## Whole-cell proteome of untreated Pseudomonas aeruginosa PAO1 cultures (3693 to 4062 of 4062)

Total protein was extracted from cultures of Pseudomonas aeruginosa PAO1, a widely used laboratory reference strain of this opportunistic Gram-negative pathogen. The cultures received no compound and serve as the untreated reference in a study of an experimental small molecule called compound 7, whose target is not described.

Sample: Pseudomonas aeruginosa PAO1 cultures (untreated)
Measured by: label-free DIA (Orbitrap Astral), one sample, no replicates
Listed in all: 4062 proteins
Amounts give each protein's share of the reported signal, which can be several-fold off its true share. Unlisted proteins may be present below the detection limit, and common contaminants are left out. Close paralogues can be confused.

PA0147 (2-oxoglutarate-dependent ethylene/succinate-forming enzyme): 8.6 ppm; PA2211 (Amidohydrolase-related domain-containing protein): 8.6 ppm; PA5352 (GlcG protein): 8.6 ppm; pbpG (D-alanyl-D-alanine endopeptidase): 8.6 ppm; PA0056 (Probable transcriptional regulator): 8.5 ppm; PA0151 (Probable TonB-dependent receptor): 8.5 ppm; xcpX (Type II secretion system protein K): 8.5 ppm; PA0713 (DUF2845 domain-containing protein): 8.5 ppm; PA0397 (Probable cation efflux system protein): 8.4 ppm; PA0150 (Probable transmembrane sensor): 8.4 ppm.
arnC (Undecaprenyl-phosphate 4-deoxy-4-formamido-L-arabinose transferase): 8.4 ppm; PA3969 (Metallo-beta-lactamase domain-containing protein): 8.4 ppm; PA2650 (Methyltransferase type 11 domain-containing protein): 8.4 ppm; PA0030 (ABC-type glycine betaine transport system substrate-binding domain-containing protein): 8.4 ppm; PA3535 (Probable serine protease): 8.4 ppm; PA1840 (DUF1883 domain-containing protein): 8.4 ppm; Nbe17g03710.1: 8.4 ppm; cbiD (Cobalt-precorrin-5B C(1)-methyltransferase): 8.3 ppm; PA2120 (SnoaL-like domain-containing protein): 8.3 ppm; PA4698 (YqcC-like domain-containing protein): 8.3 ppm.
flgF (Flagellar basal-body rod protein FlgF): 8.3 ppm; PA0880 (Probable ring-cleaving dioxygenase): 8.2 ppm; PA4045 (Fe/B12 periplasmic-binding domain-containing protein): 8.2 ppm; PA2681 (Probable transcriptional regulator): 8.2 ppm; PA5347 (Helicase): 8.2 ppm; PA0272 (Probable transcriptional regulator): 8.2 ppm; PA3844 (GST N-terminal domain-containing protein): 8.2 ppm; PA2404 (Thiamine pyrophosphate-binding protein): 8.1 ppm; PA1261 (Probable transcriptional regulator): 8.1 ppm; PA2373 (Uncharacterized protein): 8.1 ppm.
PA3780 (TRAP transporter small permease protein): 8 ppm; PA4424 (UPF0102 protein PA4424): 8 ppm; PA0885 (TRAP transporter small permease protein): 8 ppm; PA4371 (Cytochrome c domain-containing protein): 8 ppm; PA1509 (Tle cognate immunity protein 4 C-terminal domain-containing protein): 8 ppm; PA3429 (Probable epoxide hydrolase): 7.9 ppm; phnW (2-aminoethylphosphonate--pyruvate transaminase): 7.9 ppm; PA0248 (Probable transcriptional regulator): 7.9 ppm; rnfB (Ion-translocating oxidoreductase complex subunit B): 7.9 ppm; PA2839 (Extradiol ring-cleavage dioxygenase class III enzyme subunit B domain-containing protein): 7.8 ppm.
PA1379 (Probable short-chain dehydrogenase): 7.8 ppm; PA2266 (Probable cytochrome c): 7.8 ppm; PA2943 (Phospho-2-dehydro-3-deoxyheptonate aldolase): 7.8 ppm; trpI (HTH-type transcriptional regulator TrpI): 7.8 ppm; PA0850 (MAPEG family protein): 7.7 ppm; PA2921 (Probable transcriptional regulator): 7.7 ppm; PA4023 (Probable transport protein): 7.7 ppm; bioB (Biotin synthase): 7.7 ppm; PA1625 (AI-2E family transporter): 7.7 ppm; PA4789 (Nucleotide pyrophosphohydrolase): 7.6 ppm.
PA2769 (Nudix hydrolase domain-containing protein): 7.6 ppm; dsbD2 (Thiol:disulfide interchange protein DsbD 2): 7.6 ppm; lip (Triacylglycerol lipase): 7.6 ppm; PA3424 (FAD dependent oxidoreductase domain-containing protein): 7.6 ppm; Nbe07g10930.1: 7.6 ppm; PA2909 (Cobalt-precorrin-6A reductase): 7.6 ppm; PA4154 (SH3b domain-containing protein): 7.6 ppm; PA1328 (Probable transcriptional regulator): 7.5 ppm; carO (Calcium-regulated OB-fold protein CarO): 7.5 ppm; PA3078 (histidine kinase): 7.5 ppm.
PA5514 (Probable beta-lactamase): 7.5 ppm; PA3498 (Probable oxidoreductase): 7.5 ppm; PA3829 (Xaa-Pro dipeptidyl-peptidase-like domain-containing protein): 7.4 ppm; mtlY (Xylulose kinase): 7.4 ppm; PA4806 (Probable transcriptional regulator): 7.4 ppm; PA1295 (YcgL domain-containing protein PA1295): 7.4 ppm; PA2938 (Probable transporter): 7.3 ppm; PA1111 (Peptidase C39 domain-containing protein): 7.3 ppm; PA1450 (TPM domain-containing protein): 7.3 ppm; PA4344 (Probable hydrolase): 7.3 ppm.
PA2410 (Metal ABC transporter substrate-binding protein): 7.3 ppm; PA4536 (MOSC domain-containing protein): 7.3 ppm; PA2431 (FUSC family protein): 7.3 ppm; PA4299 (TPR repeat-containing protein PA4299): 7.2 ppm; PA4437 (Tetratricopeptide repeat protein): 7.2 ppm; Nbe12g15850.1: 7.2 ppm; PA1499 (Glycerate kinase): 7.2 ppm; vgrG1c (Type VI secretion system spike protein VgrG1c): 7.1 ppm; ligD (Multifunctional non-homologous end joining protein LigD): 7.1 ppm; PA1906 (HIT family protein): 7.1 ppm.
PA5491 (Probable cytochrome): 7.1 ppm; PA3433 (Probable transcriptional regulator): 7.1 ppm; moaA2 (GTP 3',8-cyclase 2): 7.1 ppm; PA3276 (Uncharacterized protein): 7 ppm; Nbe01g14420.1: 7 ppm; PA4986 (Probable oxidoreductase): 7 ppm; PA3119 (Methyltransferase type 11 domain-containing protein): 7 ppm; bioC (Malonyl-[acyl-carrier protein] O-methyltransferase): 7 ppm; PA4507 (LysE family translocator): 7 ppm; PA2458 (RHS repeat protein): 6.9 ppm.
PA2608 (Sulfurtransferase): 6.9 ppm; PA2361 (Type VI secretion system component TssM1 N-terminal domain-containing protein): 6.9 ppm; PA2498 (Uncharacterized protein): 6.9 ppm; PA3094 (Probable transcriptional regulator): 6.9 ppm; bphP (Bacteriophytochrome): 6.9 ppm; vgrG2a/vgrG2b (Type VI secretion system spike protein VgrG2a): 6.9 ppm; PA2321 (Gluconokinase): 6.9 ppm; pcaT (Alpha-ketoglutarate permease): 6.9 ppm; PA2434 (DUF4946 domain-containing protein): 6.8 ppm; PA3449 (Putative aliphatic sulfonates-binding protein): 6.8 ppm.
PA2198 (ABM domain-containing protein): 6.8 ppm; PA2079 (Probable amino acid permease): 6.8 ppm; dadA2 (D-amino acid dehydrogenase 2): 6.8 ppm; PA4510 (Carboxyltransferase domain-containing protein): 6.8 ppm; PA4653 (Spore coat protein U/FanG domain-containing protein): 6.8 ppm; PA1067 (Probable transcriptional regulator): 6.8 ppm; PA5388 (ABC-type glycine betaine transport system substrate-binding domain-containing protein): 6.7 ppm; PA3350 (Flagella basal body P-ring formation protein FlgA): 6.7 ppm; PA2217 (2,5-dioxovalerate dehydrogenase): 6.7 ppm; exaB (Cytochrome c550): 6.6 ppm.
PA2368 (IraD/Gp25-like domain-containing protein): 6.6 ppm; PA4341 (Probable transcriptional regulator): 6.6 ppm; PA3462 (histidine kinase): 6.6 ppm; PA4605 (YbdD/YjiX family protein): 6.5 ppm; PA2281 (Probable transcriptional regulator): 6.5 ppm; PA0274 (Secreted protein): 6.5 ppm; PA0618 (Probable bacteriophage protein): 6.5 ppm; dhcR (DhcR, transcriptional regulator): 6.4 ppm; PA4126 (Putative tartrate transporter): 6.4 ppm; PA2352 (Probable glycerophosphoryl diester phosphodiesterase): 6.4 ppm.
PA2068 (Probable major facilitator superfamily (MFS) transporter): 6.4 ppm; PA1257 (Amino acid ABC transporter membrane protein): 6.4 ppm; PA2590 (Secretin/TonB short N-terminal domain-containing protein): 6.3 ppm; PA1416 (FAD-binding PCMH-type domain-containing protein): 6.3 ppm; PA1218 (Phytanoyl-CoA dioxygenase family protein): 6.3 ppm; PA2316 (Probable transcriptional regulator): 6.3 ppm; gcl (Glyoxylate carboligase): 6.2 ppm; mexC (Resistance-Nodulation-Cell Division (RND) multidrug efflux membrane fusion protein MexC): 6.1 ppm; pcaG (Protocatechuate 3,4-dioxygenase, alpha subunit): 6.1 ppm; azoR3 (FMN-dependent NADH:quinone oxidoreductase 3): 6.1 ppm.
PA2098 (Probable esterase/deacetylase): 6.1 ppm; mltB1 (Soluble and membrane-bound lytic transglycosylase): 6.1 ppm; gbdR (HTH-type transcriptional regulator GbdR): 6.1 ppm; glpD (Glycerol-3-phosphate dehydrogenase): 6.1 ppm; narI (nitrate reductase (quinone)): 6 ppm; PA3400 (ABC-2 type transporter transmembrane domain-containing protein): 6 ppm; gtdA (Gentisate 1,2-dioxygenase): 6 ppm; cdhC (3-dehydrocarnitine:acetyl-CoA trimethylamine transferase): 6 ppm; ureD (Urease accessory protein UreD): 6 ppm; PA3973 (Probable transcriptional regulator): 6 ppm.
PA0739 (Probable transcriptional regulator): 5.9 ppm; PA2275 (Probable alcohol dehydrogenase (Zn-dependent)): 5.9 ppm; PA3306 (Fe2OG dioxygenase domain-containing protein): 5.9 ppm; PA2268 (ABM domain-containing protein): 5.9 ppm; PA1300 (Probable sigma-70 factor, ECF subfamily): 5.9 ppm; PA5544 (TRAP C4-dicarboxylate transport system permease DctM subunit domain-containing protein): 5.9 ppm; PA2547 (Probable transcriptional regulator): 5.9 ppm; mtlR (Transcriptional regulator MtlR): 5.9 ppm; PA3307 (Aspartate-semialdehyde dehydrogenase): 5.8 ppm; PA2179 (Methyltransferase small domain-containing protein): 5.8 ppm.
PA2660 (Patatin-like phospholipase family protein): 5.8 ppm; PA2215 (L-rhamnonate dehydratase): 5.8 ppm; PA4592 (Probable outer membrane protein): 5.7 ppm; PA4897 (Secretin/TonB short N-terminal domain-containing protein): 5.7 ppm; PA3464 (Phospholipase): 5.7 ppm; kdpC (Potassium-transporting ATPase KdpC subunit): 5.7 ppm; PA2109 (DUF4142 domain-containing protein): 5.7 ppm; PA3383 (Binding protein component of ABC phosphonate transporter): 5.6 ppm; PA4816 (DUF1835 domain-containing protein): 5.6 ppm; PA0249 (Probable acetyltransferase): 5.6 ppm.
PA2310 (TauD/TfdA-like domain-containing protein): 5.6 ppm; PA4189 (Aminoacetaldehyde dehydrogenase): 5.6 ppm; PA4405 (DUF721 domain-containing protein): 5.5 ppm; fdhD (Sulfur carrier protein FdhD): 5.5 ppm; PA1229 (Probable transcriptional regulator): 5.4 ppm; PA4607 (DUF3015 domain-containing protein): 5.3 ppm; pchC (Pyochelin biosynthetic protein PchC): 5.3 ppm; PA0168 (Thymidylate synthase): 5.3 ppm; ispF (2-C-methyl-D-erythritol 2,4-cyclodiphosphate synthase): 5.3 ppm; prmC (Release factor glutamine methyltransferase): 5.3 ppm.
PA1424 (tRNA-uridine aminocarboxypropyltransferase): 5.2 ppm; PA2947 (CobE/GbiG C-terminal domain-containing protein): 5.2 ppm; PA0377 (Transmembrane protein): 5.2 ppm; PA2099 (Probable short-chain dehydrogenase): 5.1 ppm; PA5216 (Probable permease of ABC iron transporter): 5.1 ppm; PA5123 (DUF4124 domain-containing protein): 5.1 ppm; PA4975 (NAD(P)H quinone oxidoreductase): 5.1 ppm; PA2141 (CinA C-terminal domain-containing protein): 5.1 ppm; PA2546 (Probable ring-cleaving dioxygenase): 5.1 ppm; PA4593 (Probable permease of ABC transporter): 5.1 ppm.
PA2090 (Luciferase-like domain-containing protein): 5.1 ppm; rnhB (Ribonuclease HII): 5.1 ppm; PA1302 (Probable heme utilization protein): 5.1 ppm; PA4683 (Uncharacterized protein): 5 ppm; pcrG (Regulator in type III secretion): 5 ppm; PA0494 (Biotin carboxylase): 5 ppm; PA4622 (Probable major facilitator superfamily (MFS) transporter): 4.9 ppm; PA1012 (Metallo-beta-lactamase domain-containing protein): 4.9 ppm; PA0234 (Nucleoside-binding protein): 4.9 ppm; PA4016 (Peptidase C13): 4.9 ppm.
mexD (Efflux pump membrane transporter): 4.9 ppm; PA3756 (L,D-TPase catalytic domain-containing protein): 4.8 ppm; nadX (L-aspartate dehydrogenase): 4.8 ppm; phnB (Anthranilate synthase component 2, pyocyanine specific): 4.8 ppm; PA4365 (Probable transporter): 4.8 ppm; PA2403 (PepSY domain-containing protein): 4.8 ppm; PA4018 (YceK/YidQ family lipoprotein): 4.8 ppm; PA2349 (MetQ/NlpA family ABC transporter substrate-binding protein): 4.8 ppm; PA3890 (Probable permease of ABC transporter): 4.8 ppm; PA3782 (Probable transcriptional regulator): 4.8 ppm.
PA2511 (Probable transcriptional regulator): 4.7 ppm; PA0047 (Lipoprotein): 4.7 ppm; PA2598 (Luciferase-like domain-containing protein): 4.7 ppm; PA2028 (Probable transcriptional regulator): 4.7 ppm; PA4800 (Methyltransferase type 11 domain-containing protein): 4.7 ppm; cif (CFTR inhibitory factor, Cif): 4.6 ppm; PA2224 (Uncharacterized protein): 4.6 ppm; PA0186 (Probable binding protein component of ABC transporter): 4.6 ppm; PA4994 (Probable acyl-CoA dehydrogenase): 4.6 ppm; PA1210 (Putative quercetin 2,3-dioxygenase PA1210): 4.6 ppm.
PA0346 (Secreted protein): 4.6 ppm; PA0814 (Uncharacterized protein): 4.5 ppm; pelG (PelG): 4.5 ppm; PA3305 (FUSC family protein): 4.5 ppm; PA1214 (asparagine synthase (glutamine-hydrolyzing)): 4.5 ppm; mdcG (Phosphoribosyl-dephospho-CoA transferase): 4.5 ppm; yciB (Inner membrane-spanning protein YciB): 4.5 ppm; narK2 (Nitrate/nitrite transporter): 4.5 ppm; PA0776 (Uncharacterized protein): 4.4 ppm; PA2992 ((Na+)-NQR maturation NqrM): 4.4 ppm.
PA4143 (Probable toxin transporter): 4.3 ppm; Nbe11g27630.1: 4.3 ppm; panB1 (3-methyl-2-oxobutanoate hydroxymethyltransferase 1): 4.3 ppm; PA1876 (Probable ATP-binding/permease fusion ABC transporter): 4.2 ppm; PA1945 (Probable transcriptional regulator): 4.2 ppm; PA1299 (UPF0260 protein PA1299): 4.2 ppm; PA4167 (Probable oxidoreductase): 4.2 ppm; PA1653 (Probable transcriptional regulator): 4.2 ppm; tauD (Taurine dioxygenase): 4.2 ppm; pscB (Type III export apparatus protein): 4.2 ppm.
PA1599 (Probable transcriptional regulator): 4.2 ppm; cdhR (HTH-type transcriptional regulator CdhR): 4.2 ppm; ccmC (Heme exporter protein C): 4.1 ppm; PA2034 (Methyltransferase domain-containing protein): 4.1 ppm; phnA (Anthranilate synthase component 1, pyocyanine specific): 4.1 ppm; exoY (Adenylate cyclase ExoY): 4.1 ppm; PA0241 (Probable major facilitator superfamily (MFS) transporter): 4.1 ppm; PA2484 (Uncharacterized protein): 4 ppm; anvM (Anaerobic and virulence modulator AnvM): 4 ppm; mdlC (Benzoylformate decarboxylase): 4 ppm.
PA3679 (Cytochrome P450): 4 ppm; PA2173 (DUF2892 domain-containing protein): 4 ppm; PA0033 (HPt domain-containing protein): 4 ppm; PA4172 (Probable nuclease): 4 ppm; PA4359 (Ferrous iron transporter FeoA-like domain-containing protein): 3.9 ppm; PA2414 (L-sorbosone dehydrogenase): 3.9 ppm; PA1654 (Probable aminotransferase): 3.9 ppm; nhaP (Na(+)/H(+) antiporter NhaP): 3.9 ppm; mgtA (Magnesium-transporting ATPase, P-type 1): 3.8 ppm; PA3994 (Probable epoxide hydrolase): 3.8 ppm.
PA0907 (Uncharacterized protein): 3.8 ppm; PA2029 (Helix-turn-helix domain-containing protein): 3.7 ppm; PA1208 (FAD-containing monooxygenase EthA): 3.7 ppm; rhlI (Acyl-homoserine-lactone synthase): 3.7 ppm; snr1 (Cytochrome c Snr1): 3.6 ppm; PA4578 (DUF3015 domain-containing protein): 3.6 ppm; PA0223 (Probable dihydrodipicolinate synthetase): 3.6 ppm; PA4805 (Probable class III aminotransferase): 3.6 ppm; PA4884 (Uncharacterized protein): 3.6 ppm; PA1894 (Fe2OG dioxygenase domain-containing protein): 3.6 ppm.
PA4594 (Probable ATP-binding component of ABC transporter): 3.6 ppm; PA1885 (N-acetyltransferase domain-containing protein): 3.5 ppm; PA0531 (Probable glutamine amidotransferase): 3.5 ppm; PA2383 (Probable transcriptional regulator): 3.5 ppm; PA3596 (methylated-DNA--[protein]-cysteine S-methyltransferase): 3.5 ppm; PA4156 (Probable TonB-dependent receptor): 3.5 ppm; PA0929 (Two-component response regulator): 3.5 ppm; PA2205 (Lipoprotein): 3.5 ppm; pcaK (4-hydroxybenzoate transporter PcaK): 3.4 ppm; PA0121 (HTH gntR-type domain-containing protein): 3.4 ppm.
PA0333 (NAD-dependent epimerase/dehydratase domain-containing protein): 3.4 ppm; PA2384 (Transcriptional repressor): 3.4 ppm; alc (Probable allantoicase): 3.4 ppm; PA1235 (Probable transcriptional regulator): 3.4 ppm; sctF (Type 3 secretion system needle filament protein): 3.4 ppm; PA4164 (Gamma-glutamylcyclotransferase AIG2-like domain-containing protein): 3.4 ppm; PA0451 (Uncharacterized protein): 3.3 ppm; nosF (NosF protein): 3.3 ppm; PA2781 (Uncharacterized protein): 3.3 ppm; pruR (Proline utilization regulator): 3.3 ppm.
opdT (Tyrosine porin OpdT): 3.2 ppm; flgD (Basal-body rod modification protein FlgD): 3.2 ppm; PA3771 (Probable transcriptional regulator): 3.2 ppm; PA2447 (Probable transcriptional regulator): 3.2 ppm; PA3055 (Uncharacterized protein): 3.2 ppm; PA4858 (Urea ABC transporter substrate-binding protein): 3.2 ppm; PA3503 (VOC domain-containing protein): 3.1 ppm; PA1191 (J domain-containing protein): 3.1 ppm; PA1024 (NADH:quinone reductase): 3.1 ppm; PA4863 (N-acetyltransferase domain-containing protein): 3.1 ppm.
PA1522 (Xanthine dehydrogenase accessory protein XdhC): 3 ppm; PA4179 (Probable porin): 3 ppm; PA2563 (Probable sulfate transporter): 3 ppm; PA2438 (Protein HflC): 3 ppm; exsB (Type 3 secretion system pilotin): 2.9 ppm; PA3324 (Probable short-chain dehydrogenase): 2.9 ppm; PA1851 (diguanylate cyclase): 2.9 ppm; exaC (NAD+ dependent aldehyde dehydrogenase ExaC): 2.9 ppm; PA0696 (Porin): 2.9 ppm; morB (Morphinone reductase): 2.8 ppm.
PA1741 (GST N-terminal domain-containing protein): 2.8 ppm; lap (Aminopeptidase): 2.8 ppm; PA2393 (Probable dipeptidase): 2.8 ppm; PA1628 (Probable 3-hydroxyacyl-CoA dehydrogenase): 2.7 ppm; PA4070 (Probable transcriptional regulator): 2.7 ppm; PA1688 (Uncharacterized protein): 2.7 ppm; PA4137 (Probable porin): 2.7 ppm; PA1114 (Uncharacterized protein): 2.7 ppm; tadC (TadC): 2.7 ppm; dctA2 (C4-dicarboxylate transport protein 2): 2.6 ppm.
aruS (Sensor histidine kinase AruS): 2.5 ppm; PA1896 (Uncharacterized protein): 2.5 ppm; PA2869 (Oxidoreductase molybdopterin-binding domain-containing protein): 2.5 ppm; PA1732 (Transglutaminase-like domain-containing protein): 2.4 ppm; PA0219 (Probable aldehyde dehydrogenase): 2.4 ppm; pvdR (Pyoverdine export membrane fusion protein PvdR): 2.4 ppm; fepC (Ferric enterobactin transport protein FepC): 2.4 ppm; PA4962 (Metal-dependent hydrolase): 2.3 ppm; PA0855 (DUF2804 domain-containing protein): 2.3 ppm; PA0667 (LysM domain-containing protein): 2.3 ppm.
PA4120 (Probable transcriptional regulator): 2.3 ppm; ligT (RNA 2',3'-cyclic phosphodiesterase): 2.3 ppm; PA1975 (GfdT protein): 2.2 ppm; PA2088 (Methyltransferase domain-containing protein): 2.2 ppm; xcpU (Type II secretion system protein H): 2.2 ppm; arnD (Probable 4-deoxy-4-formamido-L-arabinose-phosphoundecaprenol deformylase ArnD): 2.2 ppm; PA4149 (ATP-NAD kinase): 2.2 ppm; aprF (Alkaline protease secretion protein AprF): 2.1 ppm; aroQ2 (3-dehydroquinate dehydratase 2): 2.1 ppm; PA1359 (Probable transcriptional regulator): 2.1 ppm.
rpoH (RNA polymerase sigma factor RpoH): 2.1 ppm; PA0439 (dihydrouracil dehydrogenase (NAD(+))): 2 ppm; ctpL (Methyl-accepting chemotaxis protein CtpL): 2 ppm; PA5406 (Cell division protein ZapB): 2 ppm; PA2380 (Uncharacterized protein): 2 ppm; PA1217 (2-isopropylmalate synthase): 2 ppm; PA3318 (Secreted protein): 2 ppm; PA5518 (Probable potassium efflux transporter): 1.9 ppm; PA5547 (HAD-IB family hydrolase): 1.9 ppm; PA1467 (HTH deoR-type domain-containing protein): 1.9 ppm.
PA2524 (Sensor protein): 1.9 ppm; PA2408 (Probable ATP-binding component of ABC transporter): 1.8 ppm; PA1566 (GS catalytic domain-containing protein): 1.8 ppm; PA2216 (FAH family protein): 1.7 ppm; fan1 (Fanconi-associated nuclease 1 homolog): 1.7 ppm; PA4539 (Cell division protein ZapE): 1.7 ppm; tadB (TadB): 1.7 ppm; PA0222 (Gamma-aminobutyric acid-binding protein): 1.7 ppm; rimJ ([Ribosomal protein uS5]-alanine N-acetyltransferase): 1.6 ppm; PA2941 (VWFA domain-containing protein): 1.6 ppm.
PA4094 (Probable transcriptional regulator): 1.6 ppm; mucR (Bifunctional diguanylate cyclase/cyclic di-GMP phosphodiesterase MucR): 1.6 ppm; PA2280 (NADPH-dependent FMN reductase ArsH): 1.6 ppm; PA1215 (AMP-dependent synthetase/ligase domain-containing protein): 1.5 ppm; PA1251 (Probable chemotaxis transducer): 1.5 ppm; Nbe09g14720.1: 1.5 ppm; PA4451 (BolA family transcriptional regulator): 1.5 ppm; PA4718 (SecDF P1 head subdomain domain-containing protein): 1.4 ppm; PA4171 (Probable protease): 1.3 ppm; PA0270 (Cupin type-2 domain-containing protein): 1.3 ppm.
dsbB2 (Disulfide bond formation protein B 2): 1.3 ppm; PA3514 (Probable ATP-binding component of ABC transporter): 1.2 ppm; opdB (OpdB proline porin): 1.1 ppm; PA0562 (Probable hydrolase): 1.1 ppm; PA2439 (Band 7 domain-containing protein): 1 ppm; PA2436 (Uncharacterized protein): 1 ppm; inaA (InaA protein): 0.89 ppm; PA1334 (Probable oxidoreductase): 0.83 ppm; PA5183 (Glycine zipper domain-containing protein): 0.52 ppm; PA3684 (Uncharacterized protein): 0.37 ppm.